**PI O-18:0_22:6**

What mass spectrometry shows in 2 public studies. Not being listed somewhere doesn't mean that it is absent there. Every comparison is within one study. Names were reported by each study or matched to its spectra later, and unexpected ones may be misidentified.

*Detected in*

- HEK293 cells (Homo sapiens); 1 study
- small intestine (Mus musculus); 1 study
- bone marrow-derived macrophages (Mus musculus); 1 study

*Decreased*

- bone marrow-derived macrophages from mice; LPS plus IFNγ vs untreated: 5.1-fold (n=4)